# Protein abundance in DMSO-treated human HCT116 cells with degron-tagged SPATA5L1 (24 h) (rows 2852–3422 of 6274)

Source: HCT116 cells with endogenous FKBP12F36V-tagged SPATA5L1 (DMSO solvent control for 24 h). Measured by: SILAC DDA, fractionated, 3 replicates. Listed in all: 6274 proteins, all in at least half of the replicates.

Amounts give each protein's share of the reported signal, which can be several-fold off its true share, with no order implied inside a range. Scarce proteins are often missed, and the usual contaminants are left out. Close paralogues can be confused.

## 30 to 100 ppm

• ABCC4
• ACBD5
• AIF1L
• AKAP9
• ALG1
• ANAPC1
• ANKFY1
• ARMC6
• ASF1B
• ATE1
• ATG5
• ATOX1
• ATP6V0D1
• BABAM1
• BICD2
• BPHL
• BPTF
• BROX
• C11orf68
• C8orf33
• CARMIL1
• CBFB
• CBL
• CCDC22
• CDC27
• CEP290
• CEP55
• CFAP298
• CGN
• CNOT3
• CORO1A
• COX8A
• CRAT
• CREB1
• DCTN3
• DDX28
• DEF6
• DERA
• DIP2B
• DNAJB6
• DNAJC10
• DNAJC17
• DUS2
• DUS3L
• DUSP9
• ECSIT
• EIF2B5
• ENDOD1
• EPB41
• ERBIN
• ERCC6L
• EXOC4
• FAR1
• FBXO22
• FHOD1
• FNTA
• FOCAD
• FYCO1
• GABARAPL2
• GNG10
• GNPNAT1
• GTPBP10
• HDHD2
• HIGD2A
• HLTF
• HSD17B8
• IFITM3/IFITM1/IFITM2
• IMUP
• INTS4
• IRF2BP1
• ISCU
• ITGAV
• ITPK1
• IWS1
• KANK2
• LHPP
• LRCH3
• MAK16
• MAPK3
• MNAT1
• MORF4L1
• MPDU1
• MRPL18
• MVB12A
• MYO15B
• MYO1D
• NAA20
• NBEAL2
• NCEH1
• NDUFAF1
• NIPBL
• NIPSNAP2
• NIT1
• NR2C2AP
• NUDT4
• NUP43
• ORC4
• PCYOX1
• PINX1
• PKN1
• PLCG1
• PPHLN1
• PPP1R12C
• PPP4R1
• PPWD1
• PRCP
• PRPF39
• PRRC2B
• PSME4
• PSTPIP2
• PUDP
• PUM2
• PVR
• RABEPK
• RBFOX2/RBFOX1
• RBM6
• RDH14
• RGPD5/RGPD8
• RHOC
• RPTOR
• RTCA
• RTF2
• SCAF1
• SCO2
• SCPEP1
• SHOC2
• SLC29A1
• SLC38A10
• SMPDL3B
• SPECC1L
• SPIN1
• SRSF5
• STAT3
• STIM1
• SUMO2
• SYPL1
• TAB1
• TAGLN
• TELO2
• THOC7
• TJP2
• TMEM201
• TMF1
• TNIP1
• TOLLIP
• TRIAP1
• TXN2
• UBE2G1
• UBE3C
• UBE4B
• USP8
• WASHC2A
• WDR26
• ZC3H13
• ZC3H18
• ZGPAT

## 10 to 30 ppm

• AAR2
• ABRAXAS2
• ABT1
• ACAA2
• ACSL1
• ACSL5
• ACTR10
• ACTR1B
• ADD1
• ADD3
• ADGRE5
• AGTRAP
• AK6
• AKAP1
• AKT1S1
• ALDH16A1
• ALG13
• ANAPC7
• ANKS1A
• ARHGAP12
• ARHGEF17
• ARL6IP4
• ARL6IP5
• ARPC1B
• ARPC5L
• ASPH
• ATF1
• ATG16L1
• ATP5MJ
• ATP5MK
• ATP6V1H
• AUP1
• BAG4
• BAG5
• BBC3
• BCAM
• BCL10
• BCL2L1
• BDH1
• BOD1L1
• BUD31
• C2orf49
• C8orf82
• CA13
• CADM4
• CAMK2G
• CAMSAP3
• CARS2
• CASP3
• CAV2
• CAVIN3
• CCDC25
• CCDC59
• CCDC9
• CD151
• CD81
• CDC123
• CDC37L1
• CDC40
• CDC42BPA
• CDK5RAP1
• CDKN2AIPNL
• CEP85
• CERS2
• CFAP20
• CGGBP1
• CHAF1B
• CHCHD4
• CHMP2B
• CHUK
• CLEC16A
• CMAS
• CNOT11
• COA3
• COG1
• COG5
• COG7
• COMMD8
• COPG2
• COQ5
• COQ8B
• COX7A2
• COX7A2L
• CSRP2
• CTU1
• CWC15
• CWC22
• CYB5A
• CYB5R1
• CYP51A1
• DCK
• DCP1B
• DCTN6
• DCUN1D5
• DDX41
• DDX55
• DERL1
• DGCR8
• DGKA
• DHPS
• DHRS4
• DHRS7B
• DHX36
• DNAJB12
• DNAJC19
• DPH5
• DPM1
• DSCC1
• DST
• DTD1
• DUSP12
• DVL2
• EFL1
• EGLN1
• EMC2
• EMC7
• EML2
• EMSY
• ERCC3
• ERRFI1
• ETFDH
• EXOC1
• EXOSC1
• EXOSC9
• FERMT1
• FERMT2
• FHIT
• FKBP8
• FKBP9
• FLAD1
• FMR1
• FOSL1
• FRG1
• FSD1
• GABPA
• GALM
• GATB
• GCC2
• GDAP1
• GET4
• GFM2
• GID8
• GINS2
• GLIPR2
• GLTP
• GLUL
• GOSR1
• GPALPP1
• GPX8
• GRB7
• GSK3A
• GTF2A1
• GTF3C3
• GTPBP1
• GTPBP3
• GYS1
• H0YC42, Tumor protein D52
• HDAC4
• HDHD3
• HEATR6
• HELZ
• HLCS
• HMCES
• HPF1
• HSD17B11
• IBA57
• IFT27
• IKBKG
• INPP1
• INTS5
• IPO8
• ISOC2
• JMJD1C
• JUND
• KCMF1
• KIF2C
• KIN
• L1CAM
• L2HGDH
• LAMB3
• LANCL2
• LCMT1
• LGALSL
• LGMN
• LIMD1
• LRRC40
• LRRC57
• LRSAM1
• LYPLAL1
• MAN1A2
• MAN2C1
• MAP1LC3B/MAP1LC3B2
• MAP4K3
• MAP7D1
• MAPKAPK3
• MARCHF6
• MBD3
• MBOAT7
• MCCC1
• MCRIP1
• MED23
• MED27
• MED8
• METTL15
• MPHOSPH6
• MPZL1
• MRM1
• MRPL14
• MRPL3
• MRPL32
• MRPL58
• MRPS15
• MRPS18C
• MRPS21
• MRPS30
• MRTFB
• MT-ATP8
• MTCH1
• MTERF3
• MVK
• MYADM
• MYH2
• MYO9B
• NAGK
• NAXD
• NDC80
• NDUFAF4
• NDUFB3
• NDUFS7
• NFATC2IP
• NFKB1
• NFYC
• NHSL3
• NMRAL1
• NPC1
• NQO2
• NRF1
• NSMCE1
• NT5C3A
• NUDCD2
• NUDT9
• NUP42
• NVL
• OCIAD2
• OCLN
• OPTN
• OSBPL9
• PABIR2
• PAK1IP1
• PANK4
• PAPSS2
• PAWR
• PCCB
• PCID2
• PDXP
• PHAX
• PHC2
• PHF3
• PIGS
• PIK3C2A
• PIK3R2
• PIP4K2A
• PLBD2
• PLIN2
• PMVK
• PNKP
• POLB
• POLE3
• POLR2D
• POLR2G
• PON2
• PPM1A
• PPP6R2
• PQBP1
• PRC1
• PREB
• PRKCD
• PRKD2
• PRMT3
• PRORP
• PROSER2
• PRRC1
• PSMG2
• PSMG3
• PTPMT1
• PTPN12
• QRSL1
• QSOX2
• QTRT2
• RAB5B
• RAB9A
• RABGAP1
• RAD50
• RALB
• RAMAC/RAMACL
• RANBP9
• RASA2
• RB1
• RBM19
• RBM7
• RER1
• REXO4
• RHOF
• RHOT2
• RIC8A
• RIN1
• RING1
• RLIG1
• RMDN3
• RNASEH2A
• RNF114
• RNF126
• RNGTT
• RPP25L
• RPS6KA3
• RPS6KA4
• RPS6KA5
• RRM2B
• RRP8
• RTF1
• SAP130
• SBNO1
• SCAF11
• SCD5
• SCOC
• SDC4
• SDE2
• SEH1L
• SETD3
• SH3GLB1
• SIPA1
• SLC16A1
• SLC25A12
• SLC44A1
• SLFN5
• SMAD2
• SMG8
• SMN1
• SMYD3
• SNRPD1
• SNX18
• SNX19
• SNX8
• SORBS3
• SP1
• SP100
• SPAG7
• SPAG9
• SPTLC2
• SQLE
• SRBD1
• SREK1
• SRGAP1
• SRP19
• SSNA1
• STAG2
• STAM2
• STX18
• STX3
• STXBP1
• SUZ12
• SYNGR2
• TACC2
• TAP1
• TASOR
• TATDN1
• TAX1BP3
• TBC1D10B
• TBC1D15
• TBCC
• THYN1
• TMED1
• TMEM11
• TMEM209
• TMEM97
• TMTC3
• TOM1L1
• TOMM20
• TOR1B
• TRAF2
• TRIM27
• TRIP4
• TRMT61A
• TRRAP
• TSPYL1
• TSSC4
• TSTD1
• TTC9C
• TTI2
• TUBGCP2
• TUBGCP3
• UAP1L1
• UBR7
• UBXN6
• UPF3B
• USP36
• UTP11
• VAV2
• VPS13C
• VPS33B
• WASHC5
• WDR11
• WDR33
• WDR44
• WDR70
• XPC
• XPO6
• XPOT
• YTHDC2
• ZC3HC1
• ZFAND1
• ZFP36L2
• ZNF280C
• ZNF512
• ZNF598